# PC P-42:5

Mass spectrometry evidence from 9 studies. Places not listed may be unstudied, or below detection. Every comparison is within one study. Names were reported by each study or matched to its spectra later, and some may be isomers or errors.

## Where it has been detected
  blood plasma (Homo sapiens): 2 studies
  blood plasma (Mus musculus): 2 studies
  MDA-MB-468 cells (Homo sapiens): 1 study
  SKOV3IP1 cells (Homo sapiens): 1 study
  Huh-7 Lok cells (Homo sapiens): 1 study
  HT-1080 cells (Homo sapiens): 1 study
  heart ventricle (Mus musculus): 1 study

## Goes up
  alkylglycerol diet vs standard chow, in dilated cardiomyopathy, in blood plasma of 26-week-old female mice: 2.7× (n=7)
  alkylglycerol diet vs standard chow, in non-transgenic mice, in blood plasma of 26-week-old female mice: 2.6× (n=11)
  alkylglycerol diet vs standard chow, in dilated cardiomyopathy, in blood plasma of 26-week-old male mice: 2.9× (n=8)

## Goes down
  streptozotocin-induced diabetes (16 weeks) vs non-diabetic vehicle, in blood plasma of adult male FVB/NJ mice: 2× (n=6)
  caPI3K transgene (homozygous) vs non-transgenic, females, in ventricles of approximately 20-week-old female FVB/N mice: 1.6× (n=12)